Title: PDHA2 Pyruvate dehydrogenase E1 component subunit alpha in Gallus gallus

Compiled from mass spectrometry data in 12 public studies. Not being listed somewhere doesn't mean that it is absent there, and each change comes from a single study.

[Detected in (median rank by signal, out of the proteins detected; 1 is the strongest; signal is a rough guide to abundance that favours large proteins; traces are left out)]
- liver; #88 of 5300 (1 study)
- midbrain; #480 of 5800 (1 study)
- brain; #540 of 6300 (1 study)
- breast muscle; #210 of 840 (2 studies, 110 to 310)
- bursa of Fabricius (Gallus gallus with Reticuloendotheliosis virus); #660 of 5600 (1 study)
- chondrogenic micromass culture; #680 of 5900 (1 study)
- DT40 cells; #740 of 4100 (1 study)
- embryonic fibroblasts; #690 of 2300 (1 study)

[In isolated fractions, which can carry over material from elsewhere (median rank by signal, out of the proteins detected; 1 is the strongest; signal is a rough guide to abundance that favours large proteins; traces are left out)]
- pectoralis major muscle, sarcoplasmic reticulum; #270 of 1700 (1 study)

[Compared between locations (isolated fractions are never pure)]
- migrasomes (trypsin) vs cell body [Gallus gallus embryo cells]: 1.8× higher (n=2)

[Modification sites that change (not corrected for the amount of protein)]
- S244 phosphorylation (A0A1D5PEH3): 4 h incubation at 37.8 °C vs diapause [chicken embryos (blastoderm)]: 1.6× higher (n=3)